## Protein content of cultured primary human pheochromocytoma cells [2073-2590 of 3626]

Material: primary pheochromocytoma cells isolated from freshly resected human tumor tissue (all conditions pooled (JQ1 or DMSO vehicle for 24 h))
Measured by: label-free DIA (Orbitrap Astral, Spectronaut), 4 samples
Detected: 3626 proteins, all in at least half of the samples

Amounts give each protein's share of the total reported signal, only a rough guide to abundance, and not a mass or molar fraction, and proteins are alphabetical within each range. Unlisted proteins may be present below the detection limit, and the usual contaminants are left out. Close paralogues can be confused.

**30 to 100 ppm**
AAK1 (AP2-associated protein kinase 1); ABCB10 (ATP-binding cassette sub-family B member 10, mitochondrial); ABCB7 (Iron-sulfur clusters transporter ABCB7, mitochondrial); ABCD3 (ATP-binding cassette sub-family D member 3); ABCF2 (ATP-binding cassette sub-family F member 2); ABCG2 (Broad substrate specificity ATP-binding cassette transporter ABCG2); ABHD14B (Putative protein-lysine deacylase ABHD14B); ABHD17B (Alpha/beta hydrolase domain-containing protein 17B); ABI1 (Abl interactor 1); ABI2 (Abl interactor 2); ABR (Active breakpoint cluster region-related protein); ACACB (Acetyl-CoA carboxylase 2); ACOT7 (Cytosolic acyl coenzyme A thioester hydrolase); ACOX3 (Peroxisomal acyl-coenzyme A oxidase 3); ACP2 (Lysosomal acid phosphatase); ACTR10 (Actin-related protein 10); ADGRL2 (Adhesion G protein-coupled receptor L2); ADI1 (Acireductone dioxygenase).
AEBP1 (Adipocyte enhancer-binding protein 1); AGT (Angiotensinogen); AKT1 (RAC-alpha serine/threonine-protein kinase); ALDH18A1 (Delta-1-pyrroline-5-carboxylate synthase); ALDH1L1 (Cytosolic 10-formyltetrahydrofolate dehydrogenase); ALDH3B1 (Aldehyde dehydrogenase family 3 member B1); ALDH5A1 (Succinate-semialdehyde dehydrogenase, mitochondrial); AMFR (E3 ubiquitin-protein ligase AMFR); ANKFY1 (Rabankyrin-5); ANKRD17 (Ankyrin repeat domain-containing protein 17); APP (Amyloid-beta precursor protein); APPL2 (DCC-interacting protein 13-beta); ARFGAP3 (ADP-ribosylation factor GTPase-activating protein 3); ARFGEF1 (Brefeldin A-inhibited guanine nucleotide-exchange protein 1); ARFIP1 (Arfaptin-1); ARHGAP17 (Rho GTPase-activating protein 17); ARHGEF1 (Rho guanine nucleotide exchange factor 1); ARL2 (ADP-ribosylation factor-like protein 2).
ASF1A (Histone chaperone ASF1A); ATG3 (Ubiquitin-like-conjugating enzyme ATG3); ATP2B2 (Plasma membrane calcium-transporting ATPase 2); ATP2B3 (Plasma membrane calcium-transporting ATPase 3); BAG5 (BAG family molecular chaperone regulator 5); BCAT2 (Branched-chain-amino-acid aminotransferase, mitochondrial); BDH1 (D-beta-hydroxybutyrate dehydrogenase, mitochondrial); BIN1 (Myc box-dependent-interacting protein 1); BLVRB (Flavin reductase (NADPH)); BNIP2 (BCL2/adenovirus E1B 19 kDa protein-interacting protein 2); BRK1 (Protein BRICK1); BUD31 (Protein BUD31 homolog); C11orf68 (UPF0696 protein C11orf68); C1QBP (Complement component 1 Q subcomponent-binding protein, mitochondrial); C4A (Complement C4-A); C8orf82 (UPF0598 protein C8orf82); CAD (Multifunctional protein CAD); CADM3 (Cell adhesion molecule 3).
CAMK2G (Calcium/calmodulin-dependent protein kinase type II subunit gamma); CAPN1 (Calpain-1 catalytic subunit); CARS1 (Cysteine--tRNA ligase, cytoplasmic); CASKIN1 (Caskin-1); CCDC22 (Coiled-coil domain-containing protein 22); CCDC93 (Coiled-coil domain-containing protein 93); CCS (Copper chaperone for superoxide dismutase); CDC73 (Parafibromin); CDK11B/CDK11A (Cyclin-dependent kinase 11B); CDK4 (Cyclin-dependent kinase 4); CDK9 (Cyclin-dependent kinase 9); CELF1 (CUGBP Elav-like family member 1); CELF3 (CUGBP Elav-like family member 3); CELF6 (CUGBP Elav-like family member 6); CEP170 (Centrosomal protein of 170 kDa); CHCHD7 (Coiled-coil-helix-coiled-coil-helix domain-containing protein 7); CHST14 (Carbohydrate sulfotransferase 14); CHTOP (Chromatin target of PRMT1 protein).
CLMN (Calmin); CLUH (Clustered mitochondria protein homolog); CLVS1 (Clavesin-1); CLYBL (Citramalyl-CoA lyase, mitochondrial); CNN3 (Calponin-3); CNNM3 (Metal transporter CNNM3); CNP (2',3'-cyclic-nucleotide 3'-phosphodiesterase); CNTN1 (Contactin-1); COA7 (Cytochrome c oxidase assembly factor 7); COG4 (Conserved oligomeric Golgi complex subunit 4); COG5 (Conserved oligomeric Golgi complex subunit 5); COL4A2 (Collagen alpha-2(IV) chain); COLGALT1 (Procollagen galactosyltransferase 1); COMMD9 (COMM domain-containing protein 9); COQ6 (Ubiquinone biosynthesis monooxygenase COQ6, mitochondrial); CORO2B (Coronin-2B); CORO7 (Coronin-7); COX6A1 (Cytochrome c oxidase subunit 6A1, mitochondrial).
CPA3 (Mast cell carboxypeptidase A); CPD (Carboxypeptidase D); CPEB2/CPEB3 (Cytoplasmic polyadenylation element-binding protein 2); CPM (Carboxypeptidase M); CPOX (Oxygen-dependent coproporphyrinogen-III oxidase, mitochondrial); CPSF1 (Cleavage and polyadenylation specificity factor subunit 1); CPSF2 (Cleavage and polyadenylation specificity factor subunit 2); CRYL1 (Lambda-crystallin homolog); CSTF1 (Cleavage stimulation factor subunit 1); CSTF2 (Cleavage stimulation factor subunit 2); CUL4A (Cullin-4A); CUTA (Protein CutA); CXCL14 (C-X-C motif chemokine 14); CYP20A1 (Cytochrome P450 20A1); DCAF8 (DDB1- and CUL4-associated factor 8); DDX19A (ATP-dependent RNA helicase DDX19A); DHX30 (ATP-dependent RNA helicase DHX30); DIP2B (Disco-interacting protein 2 homolog B).
DKK3 (Dickkopf-related protein 3); DLG4 (Disks large homolog 4); DNAJC11 (DnaJ homolog subfamily C member 11); DNAJC13 (DnaJ homolog subfamily C member 13); DNAJC19 (Mitochondrial import inner membrane translocase subunit TIM14); DRAP1 (Dr1-associated corepressor); DTD1 (D-aminoacyl-tRNA deacylase 1); DTNB/DTNA (Dystrobrevin beta); DUSP3 (Dual specificity protein phosphatase 3); DYNC1I1 (Cytoplasmic dynein 1 intermediate chain 1); DYNLT1 (Dynein light chain Tctex-type 1); ECH1 (Delta(3,5)-Delta(2,4)-dienoyl-CoA isomerase, mitochondrial); ECHDC1 (Ethylmalonyl-CoA decarboxylase); ECI2 (Enoyl-CoA delta isomerase 2); EFNB1 (Ephrin-B1); EFR3A (Protein EFR3 homolog A); EHD2 (EH domain-containing protein 2); EIF2A (Eukaryotic translation initiation factor 2A).
EIF6 (Eukaryotic translation initiation factor 6); ELAVL4 (ELAV-like protein 4); ELMO2 (Engulfment and cell motility protein 2); ELP1 (Elongator complex protein 1); ELP2 (Elongator complex protein 2); EMC3 (ER membrane protein complex subunit 3); EML1 (Echinoderm microtubule-associated protein-like 1); ENOPH1 (Enolase-phosphatase E1); EPB41 (Protein 4.1); EPN1 (Epsin-1); EPS15 (Epidermal growth factor receptor substrate 15); ERC1 (ELKS/Rab6-interacting/CAST family member 1); ERGIC2 (Endoplasmic reticulum-Golgi intermediate compartment protein 2); ERI3 (ERI1 exoribonuclease 3); ERLEC1 (Endoplasmic reticulum lectin 1); EXOC1 (Exocyst complex component 1); EXOC3L2 (Exocyst complex component 3-like protein 2); EXOC7 (Exocyst complex component 7).
EXOC8 (Exocyst complex component 8); FAF1 (FAS-associated factor 1); FAHD1 (Oxaloacetate tautomerase FAHD1, mitochondrial); FAM120C (Constitutive coactivator of PPAR-gamma-like protein 2); FAM20B (Glycosaminoglycan xylosylkinase); FBXL20 (F-box/LRR-repeat protein 20); FBXO2 (F-box only protein 2); FBXO22 (F-box only protein 22); FEN1 (Flap endonuclease 1); FHL1 (Four and a half LIM domains protein 1); FHL2 (Four and a half LIM domains protein 2); FLAD1 (FAD synthase); FMNL1 (Formin-like protein 1); FNTB (Protein farnesyltransferase subunit beta); FOXK1 (Forkhead box protein K1); FSTL5 (Follistatin-related protein 5); GALC (Galactocerebrosidase); GAPVD1 (GTPase-activating protein and VPS9 domain-containing protein 1).
GBE1 (1,4-alpha-glucan-branching enzyme); GBF1 (Golgi-specific brefeldin A-resistance guanine nucleotide exchange factor 1); GCAT (2-amino-3-ketobutyrate coenzyme A ligase, mitochondrial); GGA1 (ADP-ribosylation factor-binding protein GGA1); GGPS1 (Geranylgeranyl pyrophosphate synthase); GHITM (Growth hormone-inducible transmembrane protein); GMDS (GDP-mannose 4,6 dehydratase); GMPPA (Mannose-1-phosphate guanylyltransferase regulatory subunit alpha); GNG11 (Guanine nucleotide-binding protein G(I)/G(S)/G(O) subunit gamma-11); GNG3 (Guanine nucleotide-binding protein G(I)/G(S)/G(O) subunit gamma-3); GNG4 (Guanine nucleotide-binding protein G(I)/G(S)/G(O) subunit gamma-4); GNPDA2 (Glucosamine-6-phosphate deaminase 2); GOLGA5 (Golgin subfamily A member 5); GOLIM4 (Golgi integral membrane protein 4); GOPC (Golgi-associated PDZ and coiled-coil motif-containing protein); GOSR1 (Golgi SNAP receptor complex member 1); GPAA1 (GPI-anchor transamidase component GPAA1); GPHN (Gephyrin).
GPRIN1 (G protein-regulated inducer of neurite outgrowth 1); GPX4 (Phospholipid hydroperoxide glutathione peroxidase GPX4); GRHPR (Glyoxylate reductase/hydroxypyruvate reductase); GSK3B (Glycogen synthase kinase-3 beta); GSPT1 (Eukaryotic peptide chain release factor GTP-binding subunit ERF3A); GSS (Glutathione synthetase); GTF2A1 (Transcription initiation factor IIA subunit 1); GTPBP1 (GTP-binding protein 1); H2AC4/H2AC25 (Histone H2A type 1-B/E); HABP4 (Intracellular hyaluronan-binding protein 4); HAX1 (HCLS1-associated protein X-1); HDGFL2 (Hepatoma-derived growth factor-related protein 2); HMGB2 (High mobility group protein B2); HMOX2 (Heme oxygenase 2); HPCA (Neuron-specific calcium-binding protein hippocalcin); HRAS (GTPase HRas); HSDL2 (Hydroxysteroid dehydrogenase-like protein 2); HSPA12B (Heat shock 70 kDa protein 12B).
INPPL1 (Phosphatidylinositol 3,4,5-trisphosphate 5-phosphatase 2); INSR (Insulin receptor); ISCA2 (Iron-sulfur cluster assembly 2 homolog, mitochondrial); ISY1 (Pre-mRNA-splicing factor ISY1 homolog); ITGA3 (Integrin alpha-3); ITGAV (Integrin alpha-V); ITGB5 (Integrin beta-5); ITM2C (Integral membrane protein 2C); ITPR3 (Inositol 1,4,5-trisphosphate-gated calcium channel ITPR3); KANK2 (KN motif and ankyrin repeat domain-containing protein 2); KANK3 (KN motif and ankyrin repeat domain-containing protein 3); KBTBD11 (Kelch repeat and BTB domain-containing protein 11); KLC1 (Kinesin light chain 1); KLC4 (Kinesin light chain 4); KPNA3 (Importin subunit alpha-4); KPNA6 (Importin subunit alpha-7); L1CAM (Neural cell adhesion molecule L1); L2HGDH (L-2-hydroxyglutarate dehydrogenase, mitochondrial).
LACTB (Serine beta-lactamase-like protein LACTB, mitochondrial); LAMA5 (Laminin subunit alpha-5); LAMP2 (Lysosome-associated membrane glycoprotein 2); LAMTOR2 (Ragulator complex protein LAMTOR2); LARP1 (La-related protein 1); LARS1 (Leucine--tRNA ligase, cytoplasmic); LGI3 (Leucine-rich repeat LGI family member 3); LNPEP (Leucyl-cystinyl aminopeptidase); LRRC8A (Volume-regulated anion channel subunit LRRC8A); LRRFIP2 (Leucine-rich repeat flightless-interacting protein 2); LSM4 (U6 snRNA-associated Sm-like protein LSm4); LSS (Lanosterol synthase); MACROD1 (ADP-ribose glycohydrolase MACROD1); MADD (MAP kinase-activating death domain protein); MAGED2 (Melanoma-associated antigen D2); MAN2A1 (Alpha-mannosidase 2); MAN2B2 (Epididymis-specific alpha-mannosidase); MAP2K4 (Dual specificity mitogen-activated protein kinase kinase 4).
MAP6 (Microtubule-associated protein 6); MARCHF5 (E3 ubiquitin-protein ligase MARCHF5); MBLAC2 (Acyl-coenzyme A thioesterase MBLAC2); MEMO1 (Protein MEMO1); METAP1 (Methionine aminopeptidase 1); MFAP1 (Microfibrillar-associated protein 1); MFF (Mitochondrial fission factor); MFSD6 (Major facilitator superfamily domain-containing protein 6); MGAT5 (Alpha-1,6-mannosylglycoprotein 6-beta-N-acetylglucosaminyltransferase A); MIA2 (Melanoma inhibitory activity protein 2); MLYCD (Malonyl-CoA decarboxylase, mitochondrial); MOB4 (MOB-like protein phocein); MON2 (Protein MON2 homolog); MPC2 (Mitochondrial pyruvate carrier 2); MPP1 (55 kDa erythrocyte membrane protein); MPZ (Myelin protein P0); MRC1 (Macrophage mannose receptor 1); MRPL12 (Large ribosomal subunit protein bL12m).
MRPS12 (Small ribosomal subunit protein uS12m); MRPS16 (Small ribosomal subunit protein bS16m); MSRA (Mitochondrial peptide methionine sulfoxide reductase); MT-CO1 (Cytochrome c oxidase subunit 1); MTA3 (Metastasis-associated protein MTA3); MTFP1 (Mitochondrial fission process protein 1); MTHFD1L (Monofunctional C1-tetrahydrofolate synthase, mitochondrial); MTMR9 (Myotubularin-related protein 9); MYCBP2 (E3 ubiquitin-protein ligase MYCBP2); MYL9 (Myosin regulatory light polypeptide 9); MYO5A (Unconventional myosin-Va); MYOF (Myoferlin); NADK2 (NAD kinase 2, mitochondrial); NAGLU (Alpha-N-acetylglucosaminidase); NAP1L5 (Nucleosome assembly protein 1-like 5); NAPB (Beta-soluble NSF attachment protein); NASP (Nuclear autoantigenic sperm protein); NBEA (Neurobeachin).
NCSTN (Nicastrin); NDRG3 (Protein NDRG3); NDUFAF3 (NADH dehydrogenase [ubiquinone] 1 alpha subcomplex assembly factor 3); NEGR1 (Neuronal growth regulator 1); NEK7 (Serine/threonine-protein kinase Nek7); NEK9 (Serine/threonine-protein kinase Nek9); NELFA (Negative elongation factor A); NELFB (Negative elongation factor B); NIBAN1 (Protein Niban 1); NLRX1 (NLR family member X1); NOL3 (Nucleolar protein 3); NOVA1 (RNA-binding protein Nova-1); NPR1 (Atrial natriuretic peptide receptor 1); NQO2 (Ribosyldihydronicotinamide dehydrogenase [quinone]); NRXN1 (Neurexin-1); NSUN2 (RNA cytosine C(5)-methyltransferase NSUN2); NUDT12 (NAD-capped RNA hydrolase NUDT12); NUDT3 (Diphosphoinositol polyphosphate phosphohydrolase 1).
NUDT5 (ADP-sugar pyrophosphatase); NUMB (Protein numb homolog); NUP153 (Nuclear pore complex protein Nup153); NUP62 (Nuclear pore glycoprotein p62); NUP85 (Nuclear pore complex protein Nup85); OAT (Ornithine aminotransferase, mitochondrial); OGFOD3 (2-oxoglutarate and iron-dependent oxygenase domain-containing protein 3); OGT (UDP-N-acetylglucosamine--peptide N-acetylglucosaminyltransferase 110 kDa subunit); OLFM1 (Noelin); OLFM3 (Noelin-3); ORM1 (Alpha-1-acid glycoprotein 1); OS9 (Protein OS-9); OSBPL9 (Oxysterol-binding protein-related protein 9); OSTC (Oligosaccharyltransferase complex subunit OSTC); PACS1 (Phosphofurin acidic cluster sorting protein 1); PACSIN1 (Protein kinase C and casein kinase substrate in neurons protein 1); PAF1 (RNA polymerase II-associated factor 1 homolog); PAIP1 (Polyadenylate-binding protein-interacting protein 1).
PAK1 (Serine/threonine-protein kinase PAK 1); PAPSS1 (Bifunctional 3'-phosphoadenosine 5'-phosphosulfate synthase 1); PARL (Presenilin-associated rhomboid-like protein, mitochondrial); PCDH1 (Protocadherin-1); PCLO (Protein piccolo); PCSK2 (Neuroendocrine convertase 2); PDE3A (cGMP-inhibited 3',5'-cyclic phosphodiesterase 3A); PDK3 ([Pyruvate dehydrogenase (acetyl-transferring)] kinase isozyme 3, mitochondrial); PDLIM1 (PDZ and LIM domain protein 1); PDLIM7 (PDZ and LIM domain protein 7); PDP1 ([Pyruvate dehydrogenase [acetyl-transferring]]-phosphatase 1, mitochondrial); PDPK1 (3-phosphoinositide-dependent protein kinase 1); PDS5A (Sister chromatid cohesion protein PDS5 homolog A); PDS5B (Sister chromatid cohesion protein PDS5 homolog B); PDZD8 (PDZ domain-containing protein 8); PEX16 (Peroxisomal membrane protein PEX16); PEX19 (Peroxisomal biogenesis factor 19); PFDN5 (Prefoldin subunit 5).
PHGDH (D-3-phosphoglycerate dehydrogenase); PIP4K2A (Phosphatidylinositol 5-phosphate 4-kinase type-2 alpha); PIP4K2B (Phosphatidylinositol 5-phosphate 4-kinase type-2 beta); PKP4 (Plakophilin-4); PLBD2 (Putative phospholipase B-like 2); PLOD3 (Multifunctional procollagen lysine hydroxylase and glycosyltransferase LH3); PLRG1 (Pleiotropic regulator 1); PLXNA4 (Plexin-A4); POLR2A (DNA-directed RNA polymerase II subunit RPB1); POLR2E (DNA-directed RNA polymerases I, II, and III subunit RPABC1); POMGNT2 (Protein O-linked-mannose beta-1,4-N-acetylglucosaminyltransferase 2); PON3 (Serum paraoxonase/lactonase 3); POSTN (Periostin); PPAT (Amidophosphoribosyltransferase); PPFIBP1 (Liprin-beta-1); PPIH (Peptidyl-prolyl cis-trans isomerase H); PPM1G (Protein phosphatase 1G); PPM1H (Protein phosphatase 1H).
PPP1R12C (Protein phosphatase 1 regulatory subunit 12C); PPP1R7 (Protein phosphatase 1 regulatory subunit 7); PPP2R5A (Serine/threonine-protein phosphatase 2A 56 kDa regulatory subunit alpha isoform); PPP2R5E (Serine/threonine-protein phosphatase 2A 56 kDa regulatory subunit epsilon isoform); PPP6R3 (Serine/threonine-protein phosphatase 6 regulatory subunit 3); PPT1 (Palmitoyl-protein thioesterase 1); PPT2 (Lysosomal thioesterase PPT2); PQBP1 (Polyglutamine-binding protein 1); PRKAA1 (5'-AMP-activated protein kinase catalytic subunit alpha-1); PRKG2 (cGMP-dependent protein kinase 2); PRORSD1P (Putative prolyl-tRNA synthetase associated domain-containing protein 1); PRPF4 (U4/U6 small nuclear ribonucleoprotein Prp4); PRPF6 (Pre-mRNA-processing factor 6); PRRC2A (Protein PRRC2A); PRRC2C (Protein PRRC2C); PSME3 (Proteasome activator complex subunit 3); PTGIS (Prostacyclin synthase); PTGS1 (Prostaglandin G/H synthase 1).
PTP4A1 (Protein tyrosine phosphatase type IVA 1); PTPRA (Receptor-type tyrosine-protein phosphatase alpha); PTPRD (Receptor-type tyrosine-protein phosphatase delta); PXN (Paxillin); PYCR1 (Pyrroline-5-carboxylate reductase 1, mitochondrial); QKI (KH domain-containing RNA-binding protein QKI); QSOX1 (Sulfhydryl oxidase 1); RAB23 (Ras-related protein Rab-23); RAB4B (Ras-related protein Rab-4B); RABEP1 (Rab GTPase-binding effector protein 1); RABIF (Guanine nucleotide exchange factor MSS4); RABL6 (Rab-like protein 6); RAD21 (Double-strand-break repair protein rad21 homolog); RAMACL/RAMAC (RNA guanine-N7 methyltransferase-activating subunit-like protein); RANBP3 (Ran-binding protein 3); RAP1A (Ras-related protein Rap-1A); RBBP7 (Histone-binding protein RBBP7); RBBP9 (Serine hydrolase RBBP9).
RBFOX2/RBFOX1 (RNA binding protein fox-1 homolog 2); RBM10 (RNA-binding protein 10); RBM12 (RNA-binding protein 12); RBM26 (RNA-binding protein 26); RBM42 (RNA-binding protein 42); RBM4B (RNA-binding protein 4B); RBX1 (E3 ubiquitin-protein ligase RBX1); RCC2 (Protein RCC2); RCN3 (Reticulocalbin-3); RDH16 (Retinol dehydrogenase 16); RELCH (RAB11-binding protein RELCH); RIC8B (Chaperone Ric-8B); ROBO1 (Roundabout homolog 1); ROCK1 (Rho-associated protein kinase 1); RPA2 (Replication protein A 32 kDa subunit); RPH3AL (Rab effector Noc2); RPL37A (Large ribosomal subunit protein eL43); RPS6KA3 (Ribosomal protein S6 kinase alpha-3).
RRAGB (Ras-related GTP-binding protein B); RRAGC (Ras-related GTP-binding protein C); RTN4IP1 (NAD(P)H oxidoreductase RTN4IP1, mitochondrial); RUNDC3A (RUN domain-containing protein 3A); S100A8 (Protein S100-A8); S100B (Protein S100-B); SAE1 (SUMO-activating enzyme subunit 1); SARM1 (NAD(+) hydrolase SARM1); SCAMP3 (Secretory carrier-associated membrane protein 3); SCO1 (Protein SCO1 homolog, mitochondrial); SCRIB (Protein scribble homolog); SCYL1 (N-terminal kinase-like protein); SEC11C (Signal peptidase complex catalytic subunit SEC11C); SEPTIN10 (Septin-10); SERINC1 (Serine incorporator 1); SERPINB1 (Leukocyte elastase inhibitor); SEZ6L2 (Seizure 6-like protein 2); SGCD (Delta-sarcoglycan).
SGSM2 (Small G protein signaling modulator 2); SGTA (Small glutamine-rich tetratricopeptide repeat-containing protein alpha); SH3GL2 (Endophilin-A1); SIRT5 (NAD-dependent protein deacylase sirtuin-5, mitochondrial); SLAIN2 (SLAIN motif-containing protein 2); SLC12A9 (Solute carrier family 12 member 9); SLC25A25 (Mitochondrial adenyl nucleotide antiporter SLC25A25); SLC25A45 (Solute carrier family 25 member 45); SLC27A4 (Long-chain fatty acid transport protein 4); SLC30A7 (Zinc transporter 7); SLC36A1 (Proton-coupled amino acid transporter 1); SLC4A10 (Sodium-driven chloride bicarbonate exchanger); SLC5A7 (High affinity choline transporter 1); SLC8A2 (Sodium/calcium exchanger 2); SLTM (SAFB-like transcription modulator); SMAP1 (Stromal membrane-associated protein 1); SMARCA1 (SWI/SNF-related matrix-associated actin-dependent regulator of chromatin subfamily A member 1); SMARCA4 (SWI/SNF-related matrix-associated actin-dependent regulator of chromatin subfamily A member 4).
SMARCB1 (SWI/SNF-related matrix-associated actin-dependent regulator of chromatin subfamily B member 1); SMARCD2 (SWI/SNF-related matrix-associated actin-dependent regulator of chromatin subfamily D member 2); SMCHD1 (Structural maintenance of chromosomes flexible hinge domain-containing protein 1); SMNDC1 (Survival of motor neuron-related-splicing factor 30); SMOC1 (SPARC-related modular calcium-binding protein 1); SNX17 (Sorting nexin-17); SNX18 (Sorting nexin-18); SNX7 (Sorting nexin-7); SON (Protein SON); SORBS2 (Sorbin and SH3 domain-containing protein 2); SPG21 (Maspardin); SPTB (Spectrin beta chain, erythrocytic); SPTBN2 (Spectrin beta chain, non-erythrocytic 2); SRP9 (Signal recognition particle 9 kDa protein); SRPK2 (SRSF protein kinase 2); SSR3 (Translocon-associated protein subunit gamma); STAG2 (Cohesin subunit SA-2); STAR (Steroidogenic acute regulatory protein, mitochondrial).
STAT3 (Signal transducer and activator of transcription 3); STRN (Striatin); STX3 (Syntaxin-3); STX4 (Syntaxin-4); STX8 (Syntaxin-8); STXBP2 (Syntaxin-binding protein 2); STXBP5 (Syntaxin-binding protein 5); SUPT6H (Transcription elongation factor SPT6); SYNJ1 (Synaptojanin-1); SYVN1 (E3 ubiquitin-protein ligase synoviolin); TAOK1 (Serine/threonine-protein kinase TAO1); TBCB (Tubulin-folding cofactor B); TBCEL (Tubulin-specific chaperone cofactor E-like protein); TBL2 (Transducin beta-like protein 2); TESC (Calcineurin B homologous protein 3); THBS1 (Thrombospondin-1); THYN1 (Thymocyte nuclear protein 1); TIMM44 (Mitochondrial import inner membrane translocase subunit TIM44).
TIMM50 (Mitochondrial import inner membrane translocase subunit TIM50); TIMM8B (Mitochondrial import inner membrane translocase subunit Tim8 B); TK2 (Thymidine kinase 2, mitochondrial); TKFC (Triokinase/FMN cyclase); TLE1 (Transducin-like enhancer protein 1); TMEM65 (Transmembrane protein 65); TMEM87A (Transmembrane protein 87A); TMOD3 (Tropomodulin-3); TMT1A (Thiol S-methyltransferase TMT1A); TNPO2 (Transportin-2); TNPO3 (Transportin-3); TNR (Tenascin-R); TOMM34 (Mitochondrial import receptor subunit TOM34); TOMM6 (Mitochondrial import receptor subunit TOM6 homolog); TOR1B (Torsin-1B); TRAPPC11 (Trafficking protein particle complex subunit 11); TRAPPC13 (Trafficking protein particle complex subunit 13); TRAPPC8 (Trafficking protein particle complex subunit 8).
TRIAP1 (TP53-regulated inhibitor of apoptosis 1); TRIP12 (E3 ubiquitin-protein ligase TRIP12); TSNAX (Translin-associated protein X); TTC7B (Tetratricopeptide repeat protein 7B); TUBA8 (Tubulin alpha-8 chain); TUBG1/TUBG2 (Tubulin gamma-1 chain); TXLNA (Alpha-taxilin); UBE2O ((E3-independent) E2 ubiquitin-conjugating enzyme); UBE3C (Ubiquitin-protein ligase E3C); UBE4A (Ubiquitin conjugation factor E4 A); UBLCP1 (Ubiquitin-like domain-containing CTD phosphatase 1); UBR4 (E3 ubiquitin-protein ligase UBR4); UBXN4 (UBX domain-containing protein 4); UBXN7 (UBX domain-containing protein 7); UMPS (Uridine 5'-monophosphate synthase); VPS13C (Intermembrane lipid transfer protein VPS13C); VPS16 (Vacuolar protein sorting-associated protein 16 homolog); VPS25 (Vacuolar protein-sorting-associated protein 25).
VPS35L (VPS35 endosomal protein-sorting factor-like); VTI1A (Vesicle transport through interaction with t-SNAREs homolog 1A); WDR11 (WD repeat-containing protein 11); WDR6 (tRNA (34-2'-O)-methyltransferase regulator WDR6); WDR7 (WD repeat-containing protein 7); WDR82 (WD repeat-containing protein 82); WFS1 (Wolframin); XPNPEP3 (Xaa-Pro aminopeptidase 3); YBX3 (Y-box-binding protein 3); YLPM1 (YLP motif-containing protein 1); YME1L1 (ATP-dependent zinc metalloprotease YME1L1); YTHDF3 (YTH domain-containing family protein 3); ZMAT2 (Zinc finger matrin-type protein 2); ZRANB2 (Zinc finger Ran-binding domain-containing protein 2).